Title: Proteins of untreated Scenedesmus subspicatus cultures, 2 h after medium addition

Scenedesmus subspicatus is a freshwater green microalga that forms colonies and flocs when it senses grazers. These cultures grew in Ebert's medium, received only extra medium, and were harvested 2 h later. Because the species lacks an annotated genome, proteins were identified through homologs in other green algae and cyanobacteria, whose gene names are used.

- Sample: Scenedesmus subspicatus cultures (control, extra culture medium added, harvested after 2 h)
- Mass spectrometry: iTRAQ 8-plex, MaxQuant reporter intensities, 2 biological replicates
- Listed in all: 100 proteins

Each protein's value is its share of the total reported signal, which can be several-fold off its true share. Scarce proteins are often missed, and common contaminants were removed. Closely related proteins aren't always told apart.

rbcL (ribulose-bisphosphate carboxylase) from Desmodesmus armatus: 130000 ppm; atpB (ATP synthase subunit beta, chloroplastic) from Chlamydomonas reinhardtii: 78000 ppm; tufA (Elongation factor Tu, chloroplastic) from Chlamydomonas reinhardtii: 55000 ppm; atpA (ATP synthase subunit alpha, chloroplastic) from Chlamydomonas reinhardtii: 40000 ppm; CHLRE_03g206600v5 (dihydroxy-acid dehydratase) from Chlamydomonas reinhardtii: 23000 ppm; VOLCADRAFT_75893 (transketolase) from Volvox carteri: 22000 ppm; CHLRE_09g396400v5 (Bi-ubiquitin) from Chlamydomonas reinhardtii: 20000 ppm; COCSUDRAFT_23637 (EF-hand) from Coccomyxa subellipsoidea: 20000 ppm.
psbD (Photosystem II D2 protein) from Chlamydomonas reinhardtii: 19000 ppm; CHLRE_17g698000v5 (ATP synthase subunit beta) from Chlamydomonas reinhardtii: 19000 ppm; psbB (Photosystem II CP47 reaction center protein) from Tetradesmus obliquus: 18000 ppm; VOLCADRAFT_80947 (Dihydrolipoamide acetyltransferase component of pyruvate dehydrogenase complex) from Volvox carteri: 18000 ppm; Q84RL9 (phosphopyruvate hydratase) from Dunaliella salina: 17000 ppm; glsF (glutamate synthase (ferredoxin)) from Microcystis aeruginosa: 17000 ppm; VOLCADRAFT_75999 (Large subunit of isopropylmalate dehydratase) from Volvox carteri: 17000 ppm; VOLCADRAFT_75431 (Clp R domain-containing protein) from Volvox carteri: 16000 ppm.
COCSUDRAFT_28540 (AAA ATPase) from Coccomyxa subellipsoidea: 16000 ppm; CHLNCDRAFT_19601 (Fructose-bisphosphatase) from Chlorella variabilis: 15000 ppm; CHLRE_12g516200v5 (Elongation factor Tu, chloroplastic) from Chlamydomonas reinhardtii: 14000 ppm; VOLCADRAFT_104693 (ribose-5-phosphate isomerase) from Volvox carteri: 13000 ppm; GapA (Glyceraldehyde-3-phosphate dehydrogenase A, chloroplastic) from Scenedesmus subspicatus: 13000 ppm; psbF (Cytochrome b559 subunit beta) from Tetradesmus obliquus: 13000 ppm; COCSUDRAFT_27377 (4-hydroxy-3-methylbut-2-en-1-yl diphosphate synthase (ferredoxin), chloroplastic) from Coccomyxa subellipsoidea: 12000 ppm; CHLRE_01g006950v5 (Fructose-bisphosphate aldolase) from Chlamydomonas reinhardtii: 12000 ppm.
CHLRE_08g372100v5 (Uncharacterized protein) from Chlamydomonas reinhardtii: 12000 ppm; Bathy17g01940 (Uncharacterized protein) from Bathycoccus prasinos: 12000 ppm; CHLNCDRAFT_18230 (Malate dehydrogenase) from Chlorella variabilis: 11000 ppm; VOLCADRAFT_104783 (Pyruvate dehydrogenase E1 component subunit alpha) from Volvox carteri: 9900 ppm; hsp70C (Heat shock protein Hsp70C) from Volvox carteri: 9200 ppm; bip2 (Luminal binding protein Bip2) from Volvox carteri: 9000 ppm; psbC (Photosystem II CP43 reaction center protein) from Chlamydomonas reinhardtii: 9000 ppm; MICPUCDRAFT_49663 (Actin) from Micromonas pusilla: 8700 ppm.
VOLCADRAFT_73112 (Histidine kinase/HSP90-like ATPase domain-containing protein) from Volvox carteri: 8200 ppm; VOLCADRAFT_85406 (Porphobilinogen deaminase, chloroplastic) from Volvox carteri: 8100 ppm; bip1 (Luminal binding protein Bip1) from Volvox carteri: 7600 ppm; OSTLU_52010 (Tr-type G domain-containing protein) from Ostreococcus lucimarinus: 7100 ppm; CHLNCDRAFT_30705 (Tr-type G domain-containing protein) from Chlorella variabilis: 6900 ppm; SQD1 (UDP-sulfoquinovose synthase) from Chlamydomonas reinhardtii: 6800 ppm; VOLCADRAFT_73567 (Aldehyde dehydrogenase domain-containing protein) from Volvox carteri: 6800 ppm; CHLRE_03g204250v5 (Adenosylhomocysteinase) from Chlamydomonas reinhardtii: 6700 ppm.
COCSUDRAFT_22625 (glutamate synthase (ferredoxin)) from Coccomyxa subellipsoidea: 6600 ppm; COCSUDRAFT_64218 (Vacuolar proton pump subunit B) from Coccomyxa subellipsoidea: 6600 ppm; SBP (Sedoheptulose-1,7-bisphosphatase, chloroplastic) from Dunaliella tertiolecta: 6400 ppm; MICPUCDRAFT_43728 (Predicted protein) from Micromonas pusilla: 6100 ppm; VOLCADRAFT_80122 (AAA+ ATPase domain-containing protein) from Volvox carteri: 5800 ppm; CHLNCDRAFT_25481 (anthranilate synthase) from Chlorella variabilis: 5800 ppm; CHLNCDRAFT_18182 (CN hydrolase domain-containing protein) from Chlorella variabilis: 5800 ppm; OSTLU_39943 (Phosphomannomutase) from Ostreococcus lucimarinus: 5700 ppm.
poa6 (Proteasome subunit alpha type) from Volvox carteri: 5700 ppm; VOLCADRAFT_107448 (Glycine cleavage system P protein) from Volvox carteri: 5600 ppm; CHLRE_03g172000v5 (3-oxoacyl-[acyl-carrier-protein] reductase) from Chlamydomonas reinhardtii: 5600 ppm; VOLCADRAFT_78720 (2-isopropylmalate synthase) from Volvox carteri: 5400 ppm; VOLCADRAFT_105311 (Uncharacterized protein) from Volvox carteri: 5400 ppm; COCSUDRAFT_25301 (Catalase) from Coccomyxa subellipsoidea: 5200 ppm; VOLCADRAFT_81843 (Aminotransferase class I/classII large domain-containing protein) from Volvox carteri: 5100 ppm; CHLRE_01g050950v5 (Geranylgeranyl diphosphate reductase, chloroplastic) from Chlamydomonas reinhardtii: 4900 ppm.
COCSUDRAFT_14927 (cysteine desulfurase) from Coccomyxa subellipsoidea: 4800 ppm; Bathy08g00350 (Photosystem I reaction center subunit II, chloroplastic) from Bathycoccus prasinos: 4800 ppm; CHLNCDRAFT_48800 (RuvB-like helicase) from Chlorella variabilis: 4700 ppm; rpl12 (Large ribosomal subunit protein bL12c) from Tetradesmus obliquus: 4700 ppm; dld2 (Dihydrolipoamide dehydrogenase plastid) from Volvox carteri: 4600 ppm; MICPUCDRAFT_44976 (RuvB-like helicase) from Micromonas pusilla: 4600 ppm; CHLRE_17g724350v5 (Proteasome subunit alpha type) from Chlamydomonas reinhardtii: 4600 ppm; PDS (Phytoene dehydrogenase) from Chlamydomonas reinhardtii: 4400 ppm.
Bathy04g04180 (RNA helicase) from Bathycoccus prasinos: 4400 ppm; MICPUCDRAFT_47473 (Ribulose-phosphate 3-epimerase) from Micromonas pusilla: 4300 ppm; VOLCADRAFT_79418 (Mg-protoporphyrin IX chelatase) from Volvox carteri: 4300 ppm; CHLNCDRAFT_48836 (fructose-bisphosphate aldolase) from Chlorella variabilis: 4200 ppm; CHLRE_03g189250v5 (Uncharacterized protein) from Chlamydomonas reinhardtii: 4200 ppm; GPI (Glucose-6-phosphate isomerase) from Dunaliella salina: 4200 ppm; CHLNCDRAFT_29716 (GTP-binding protein YPTC4) from Chlorella variabilis: 4100 ppm; VOLCADRAFT_121603 (Peptide-methionine (R)-S-oxide reductase) from Volvox carteri: 3900 ppm.
atpF (ATP synthase subunit b, chloroplastic) from Tetradesmus obliquus: 3800 ppm; VOLCADRAFT_77470 (pyruvate dehydrogenase (acetyl-transferring)) from Volvox carteri: 3600 ppm; VOLCADRAFT_77934 (NAC-A/B domain-containing protein) from Volvox carteri: 3600 ppm; COCSUDRAFT_26002 (ADP-ribosylation factor) from Coccomyxa subellipsoidea: 3500 ppm; COCSUDRAFT_57581 (thioredoxin-dependent peroxiredoxin) from Coccomyxa subellipsoidea: 3400 ppm; CHLNCDRAFT_37143 (glutamate-1-semialdehyde 2,1-aminomutase) from Chlorella variabilis: 3300 ppm; ALDCHL (Fructose-bisphosphate aldolase 1, chloroplastic) from Chlamydomonas reinhardtii: 3100 ppm; CHLNCDRAFT_37294 (40S ribosomal protein S5) from Chlorella variabilis: 3000 ppm.
CHLNCDRAFT_59660 (threonine synthase) from Chlorella variabilis: 2900 ppm; petB (Cytochrome b6) from Chlamydomonas reinhardtii: 2900 ppm; CHLNCDRAFT_27694 (Cysteine synthase) from Chlorella variabilis: 2800 ppm; COCSUDRAFT_30298 (14-3-3 protein) from Coccomyxa subellipsoidea: 2700 ppm; VOLCADRAFT_106292 (Probable glutamyl endopeptidase, chloroplastic) from Volvox carteri: 2700 ppm; CHLNCDRAFT_26194 (arginine--tRNA ligase) from Chlorella variabilis: 2600 ppm; VOLCADRAFT_105291 (Ribulose bisphosphate carboxylase/oxygenase activase, chloroplastic) from Volvox carteri: 2500 ppm; psaC (Photosystem I iron-sulfur center) from Chlamydomonas reinhardtii: 2400 ppm.
VOLCADRAFT_83109 (Protoporphyrinogen oxidase) from Volvox carteri: 2100 ppm; rps12 (40S ribosomal protein S12) from Volvox carteri: 2000 ppm; COCSUDRAFT_36619 (Carboxypeptidase) from Coccomyxa subellipsoidea: 1800 ppm; VOLCADRAFT_81582 (Uncharacterized protein) from Volvox carteri: 1800 ppm; CHLRE_12g535950v5 (Uncharacterized protein) from Chlamydomonas reinhardtii: 1700 ppm; COCSUDRAFT_27251 (plant cystathionine gamma-synthase) from Coccomyxa subellipsoidea: 1500 ppm; TUBB1 (Tubulin beta-1 chain) from Cyanophora paradoxa: 1500 ppm; A8I972: 1500 ppm.
CHLRE_02g098450v5 (Elongation factor Tu, chloroplastic) from Chlamydomonas reinhardtii: 1200 ppm; hsp70B (HSP70bf) from Volvox carteri: 1200 ppm; VOLCADRAFT_72683 (Delta-aminolevulinic acid dehydratase) from Volvox carteri: 690 ppm; Bathy17g02170 (Elongation factor G, chloroplastic) from Bathycoccus prasinos: 610 ppm.

Chloroplast proteins dominate the top of the list, led by the Rubisco large subunit, the ATP synthase beta and alpha subunits, and elongation factor Tu. Photosystem II core proteins D2 and CP47 are close behind, with Calvin cycle enzymes such as transketolase.